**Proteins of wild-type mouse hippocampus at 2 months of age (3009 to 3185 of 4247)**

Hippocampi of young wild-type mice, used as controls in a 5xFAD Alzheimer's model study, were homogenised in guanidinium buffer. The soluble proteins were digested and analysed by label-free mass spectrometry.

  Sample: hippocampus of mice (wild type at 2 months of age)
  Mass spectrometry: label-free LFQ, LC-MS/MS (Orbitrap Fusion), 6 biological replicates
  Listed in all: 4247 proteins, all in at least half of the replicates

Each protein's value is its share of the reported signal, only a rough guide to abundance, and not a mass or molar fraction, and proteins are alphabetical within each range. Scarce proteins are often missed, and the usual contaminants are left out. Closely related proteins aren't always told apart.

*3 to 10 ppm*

| Gene | Accession | Name |
| --- | --- | --- |
| Abhd17b | Q7M759 | Alpha/beta hydrolase domain-containing protein 17B |
| Acox1 | Q9R0H0 | Peroxisomal acyl-coenzyme A oxidase 1 |
| Acp6 | Q8BP40 | Lysophosphatidic acid phosphatase type 6 |
| Acsf3 | Q3URE1 | Malonate--CoA ligase ACSF3, mitochondrial |
| Acy1 | Q99JW2 | Aminoacylase-1 |
| Adam10 | O35598 | Disintegrin and metalloproteinase domain-containing protein 10 |
| Ago1 | Q8CJG1 | Protein argonaute-1 |
| Apoa4 | P06728 | Apolipoprotein A-IV |
| Arhgap23 | Q69ZH9 | Rho GTPase-activating protein 23 |
| Arhgef11 | Q68FM7 | Rho guanine nucleotide exchange factor 11 |
| Armcx3 | Q8BHS6 | Armadillo repeat-containing X-linked protein 3 |
| Arpin | Q9D0A3 | Arpin |
| Arpp19 | P56212 | cAMP-regulated phosphoprotein 19 |
| Atl3 | Q91YH5 | Atlastin-3 |
| Atxn2 | O70305 | Ataxin-2 |
| Atxn2l | Q7TQH0 | Ataxin-2-like protein |
| Bckdk | O55028 | Branched-chain alpha-ketoacid dehydrogenase kinase |
| Bltp3b | A2RSJ4 | Bridge-like lipid transfer protein family member 3B |
| Bpgm | P15327 | Bisphosphoglycerate mutase |
| Cacna1b | O55017 | Voltage-dependent N-type calcium channel subunit alpha-1B |
| Calcoco1 | Q8CGU1 | Calcium-binding and coiled-coil domain-containing protein 1 |
| Camsap3 | Q80VC9 | Calmodulin-regulated spectrin-associated protein 3 |
| Capn1 | O35350 | Calpain-1 catalytic subunit |
| Ccdc127 | Q3TC33 | Coiled-coil domain-containing protein 127 |
| Ccz1 | Q8C1Y8 | Vacuolar fusion protein CCZ1 homolog |
| Cdc42bpa | Q3UU96 | Serine/threonine-protein kinase MRCK alpha |
| Cdc42ep4 | Q9JM96 | Cdc42 effector protein 4 |
| Cdk17 | Q8K0D0 | Cyclin-dependent kinase 17 |
| Cers1 | P27545 | Ceramide synthase 1 |
| Chd4 | Q6PDQ2 | Chromodomain-helicase-DNA-binding protein 4 |
| Chmp2a | Q9DB34 | Charged multivesicular body protein 2a |
| Chn1 | Q91V57 | N-chimaerin |
| Clcn6 | O35454 | H(+)/Cl(-) exchange transporter 6 |
| Clic1 | Q9Z1Q5 | Chloride intracellular channel protein 1 |
| Clns1a | Q61189 | Methylosome subunit pICln |
| Cntnap5a | Q0V8T9 | Contactin-associated protein like 5-1 |
| Cpm | Q80V42 | Carboxypeptidase M |
| Cpped1 | Q8BFS6 | Serine/threonine-protein phosphatase CPPED1 |
| Cstf2 | Q8BIQ5 | Cleavage stimulation factor subunit 2 |
| D2hgdh | Q8CIM3 | D-2-hydroxyglutarate dehydrogenase, mitochondrial |
| Ddc | O88533 | Aromatic-L-amino-acid decarboxylase |
| Ddi2 | A2ADY9 | Protein DDI1 homolog 2 |
| Ddx46 | Q569Z5 | Probable ATP-dependent RNA helicase DDX46 |
| Dek | Q7TNV0 | Protein DEK |
| Dgkq | Q6P5E8 | Diacylglycerol kinase theta |
| Diaph2 | O70566 | Protein diaphanous homolog 2 |
| Dkc1 | Q9ESX5 | H/ACA ribonucleoprotein complex subunit DKC1 |
| Dnajb2 | Q9QYI5 | DnaJ homolog subfamily B member 2 |
| Dnajb6 | O54946 | DnaJ homolog subfamily B member 6 |
| Dock7 | Q8R1A4 | Dedicator of cytokinesis protein 7 |
| Dr1 | Q91WV0 | Protein Dr1 |
| Dtymk | P97930 | Thymidylate kinase |
| Eif2b3 | B1AUN3 | Translation initiation factor eIF2B subunit gamma |
| Elp2 | Q91WG4 | Elongator complex protein 2 |
| Elp3 | Q9CZX0 | Elongator complex protein 3 |
| Emc8 | O70378 | ER membrane protein complex subunit 8 |
| Eps15 | P42567 | Epidermal growth factor receptor substrate 15 |
| Fbl | P35550 | rRNA 2'-O-methyltransferase fibrillarin |
| Fbxo3 | Q9DC63 | F-box only protein 3 |
| Fkbp1b | Q9Z2I2 | Peptidyl-prolyl cis-trans isomerase FKBP1B |
| Fmnl2 | A2APV2 | Formin-like protein 2 |
| Fn3k | Q9ER35 | Fructosamine-3-kinase |
| Fundc2 | Q9D6K8 | FUN14 domain-containing protein 2 |
| Gamt | O35969 | Guanidinoacetate N-methyltransferase |
| Gbe1 | Q9D6Y9 | 1,4-alpha-glucan-branching enzyme |
| Gfer | P56213 | FAD-linked sulfhydryl oxidase ALR |
| Gmds | Q8K0C9 | GDP-mannose 4,6 dehydratase |
| Gpt | Q8QZR5 | Alanine aminotransferase 1 |
| Gpt2 | Q8BGT5 | Alanine aminotransferase 2 |
| Gramd1b | Q80TI0 | Protein Aster-B |
| Grik2 | P39087 | Glutamate receptor ionotropic, kainate 2 |
| Gyg1 | Q9R062 | Glycogenin-1 |
| Gys1 | Q9Z1E4 | Glycogen [starch] synthase, muscle |
| H2ax | P27661 | Histone H2AX |
| Haghl | Q9DB32 | Hydroxyacylglutathione hydrolase-like protein |
| Hccs | P53702 | Holocytochrome c-type synthase |
| Hcn2 | O88703 | Potassium/sodium hyperpolarization-activated cyclic nucleotide-gated channel 2 |
| Heatr5b | Q8C547 | HEAT repeat-containing protein 5B |
| Hectd1 | Q69ZR2 | E3 ubiquitin-protein ligase HECTD1 |
| Higd1a | Q9JLR9 | HIG1 domain family member 1A, mitochondrial |
| Hip1 | Q8VD75 | Huntingtin-interacting protein 1 |
| Hsd11b1 | P50172 | 11-beta-hydroxysteroid dehydrogenase 1 |
| Isoc1 | Q91V64 | Isochorismatase domain-containing protein 1 |
| Katnal1 | Q8K0T4 | Katanin p60 ATPase-containing subunit A-like 1 |
| Kcnd3 | Q9Z0V1 | A-type voltage-gated potassium channel KCND3 |
| Kcnj6 | P48542 | G protein-activated inward rectifier potassium channel 2 |
| Kidins220 | E9Q9B7 | Kinase D-interacting substrate of 220 kDa |
| Kyat3 | Q71RI9 | Kynurenine--oxoglutarate transaminase 3 |
| Lama5 | Q61001 | Laminin subunit alpha-5 |
| Lrrfip1 | G5E8E1 | Leucine rich repeat (in FLII) interacting protein 1 |
| Lsm14b | Q8CGC4 | Protein LSM14 homolog B |
| Luc7l2 | Q7TNC4 | Putative RNA-binding protein Luc7-like 2 |
| Lyl1 | P27792 | Protein lyl-1 |
| Lyrm7 | Q9DA03 | Complex III assembly factor LYRM7 |
| Magi1 | Q6RHR9 | Membrane-associated guanylate kinase, WW and PDZ domain-containing protein 1 |
| Mcrip1 | Q3UGS4 | Mapk-regulated corepressor-interacting protein 1 |
| Mmab | Q9D273 | Corrinoid adenosyltransferase MMAB |
| Mrpl39 | Q9JKF7 | Large ribosomal subunit protein mL39 |
| Mrps30 | Q9D0G0 | Large ribosomal subunit protein mL65 |
| Mtap | Q9CQ65 | S-methyl-5'-thioadenosine phosphorylase |
| Mtatp6 | P00848 | ATP synthase F(0) complex subunit a |
| Mtss2 | Q6P9S0 | Protein MTSS 2 |
| Naa25 | Q8BWZ3 | N-alpha-acetyltransferase 25, NatB auxiliary subunit |
| Nav2 | V9GXT3 | Neuron navigator 2 |
| Ncoa7 | Q6DFV7 | Nuclear receptor coactivator 7 |
| Npm3 | Q9CPP0 | Nucleoplasmin-3 |
| Nras | P08556 | GTPase NRas |
| Nrdc | Q8BHG1 | Nardilysin |
| Nt5c3a | Q9D020 | Cytosolic 5'-nucleotidase 3A |
| Nup205 | B9EJ54 | Nucleoporin 205 |
| Ogfod1 | Q3U0K8 | Prolyl 3-hydroxylase OGFOD1 |
| Osbpl11 | Q8CI95 | Oxysterol-binding protein-related protein 11 |
| Osgep | E0CXW7 | O-sialoglycoprotein endopeptidase |
| P2ry12 | Q9CPV9 | P2Y purinoceptor 12 |
| Pcp4l1 | Q6W8Q3 | Purkinje cell protein 4-like protein 1 |
| Pdlim5 | Q8CI51 | PDZ and LIM domain protein 5 |
| Penk | P22005 | Proenkephalin-A |
| Pex19 | Q8VCI5 | Peroxisomal biogenesis factor 19 |
| Pgap1 | Q3UUQ7 | GPI inositol-deacylase |
| Ppfia4 | A0A087WPM2 | Protein tyrosine phosphatase, receptor type, f polypeptide (PTPRF),-interacting protein (liprin), alpha 4 |
| Ppm1b | P36993 | Protein phosphatase 1B |
| Ppp1r14a | Q91VC7 | Protein phosphatase 1 regulatory subunit 14A |
| Psmg1 | Q9JK23 | Proteasome assembly chaperone 1 |
| Ptprg | Q05909 | Receptor-type tyrosine-protein phosphatase gamma |
| Rad23a | P54726 | UV excision repair protein RAD23 homolog A |
| Rae1 | Q8C570 | mRNA export factor |
| Rasal2 | D3YUS5 | RAS protein activator like 2 |
| Rcc2 | Q8BK67 | Protein RCC2 |
| Rgs10 | Q9CQE5 | Regulator of G-protein signaling 10 |
| Rmdn1 | Q9DCV4 | Regulator of microtubule dynamics protein 1 |
| Rnf7 | Q9WTZ1 | RING-box protein 2 |
| S1pr1 | O08530 | Sphingosine 1-phosphate receptor 1 |
| Scn1a | A2APX8 | Sodium channel protein type 1 subunit alpha |
| Sdf2 | Q9DCT5 | Stromal cell-derived factor 2 |
| Sdhaf2 | Q8C6I2 | Succinate dehydrogenase assembly factor 2, mitochondrial |
| Sdhaf4 | Q8BTE0 | Succinate dehydrogenase assembly factor 4, mitochondrial |
| Sel1l | Q9Z2G6 | Protein sel-1 homolog 1 |
| Selenom | Q8VHC3 | Selenoprotein M |
| Serpinb9 | O08797 | Leukocyte elastase inhibitor |
| Sestd1 | Q80UK0 | SEC14 domain and spectrin repeat-containing protein 1 |
| Sf3b4 | Q8QZY9 | Splicing factor 3B subunit 4 |
| Sh2b1 | Q91ZM2 | SH2B adapter protein 1 |
| Sipa1l3 | G3X9J0 | Signal-induced proliferation-associated 1-like protein 3 |
| Slc7a11 | Q9WTR6 | Cystine/glutamate transporter |
| Slmap | Q3URD3 | Sarcolemmal membrane-associated protein |
| Smc3 | Q9CW03 | Structural maintenance of chromosomes protein 3 |
| Snx30 | Q8CE50 | Sorting nexin-30 |
| Sorl1 | O88307 | Sortilin-related receptor |
| Spryd7 | Q3TFQ1 | SPRY domain-containing protein 7 |
| Ssr1 | Q9CY50 | Translocon-associated protein subunit alpha |
| Sypl1 | O09117 | Synaptophysin-like protein 1 |
| Tbce | Q8CIV8 | Tubulin-specific chaperone E |
| Tiam2 | Q6ZPF3 | Rho guanine nucleotide exchange factor TIAM2 |
| Tjp2 | Q9Z0U1 | Tight junction protein 2 |
| Tm9sf4 | Q8BH24 | Transmembrane 9 superfamily member 4 |
| Tmco1 | Q921L3 | Calcium load-activated calcium channel |
| Tmem163 | Q8C996 | Transmembrane protein 163 |
| Tmem38a | Q3TMP8 | Trimeric intracellular cation channel type A |
| Traf3 | Q60803 | TNF receptor-associated factor 3 |
| Trappc2l | Q9JME7 | Trafficking protein particle complex subunit 2-like protein |
| Trappc9 | Q3U0M1 | Trafficking protein particle complex subunit 9 |
| Triap1 | Q9D8Z2 | TP53-regulated inhibitor of apoptosis 1 |
| Trip11 | E9Q512 | Thyroid hormone receptor interactor 11 |
| Ttc39c | Q8VE09 | Tetratricopeptide repeat protein 39C |
| Ttc9b | Q9D6E4 | Tetratricopeptide repeat protein 9B |
| Ube3c | Q80U95 | Ubiquitin-protein ligase E3C |
| Usp11 | Q99K46 | Ubiquitin carboxyl-terminal hydrolase 11 |
| Usp32 | F8VPZ3 | Ubiquitin carboxyl-terminal hydrolase 32 |
| Usp4 | P35123 | Ubiquitin carboxyl-terminal hydrolase 4 |
| Vamp3 | P63024 | Vesicle-associated membrane protein 3 |
| Vps18 | Q8R307 | Vacuolar protein sorting-associated protein 18 homolog |
| Washc2 | Q6PGL7 | WASH complex subunit 2 |
| Wdr41 | Q3UDP0 | WD repeat-containing protein 41 |
| Wnk2 | Q3UH66 | Serine/threonine-protein kinase WNK2 |
| Zbtb18 | Q9WUK6 | Zinc finger and BTB domain-containing protein 18 |
| Zdbf2 | Q5SS00 | DBF4-type zinc finger-containing protein 2 homolog |
| Znf512 | Q69Z99 | Zinc finger protein 512 |